Title: Fjoh_1141 (Pyruvate kinase) in Flavobacterium johnsoniae [A5FKV1]

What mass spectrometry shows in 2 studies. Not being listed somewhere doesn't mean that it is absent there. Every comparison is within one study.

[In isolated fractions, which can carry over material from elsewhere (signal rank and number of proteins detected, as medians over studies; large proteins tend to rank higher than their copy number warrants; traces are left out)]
* cultured cells, soluble fraction; no. 24 of 2400 (1 study)
* cultured cells, culture medium; no. 92 of 1200 (1 study)
* cultured cells, membranes; no. 350 of 1600 (1 study)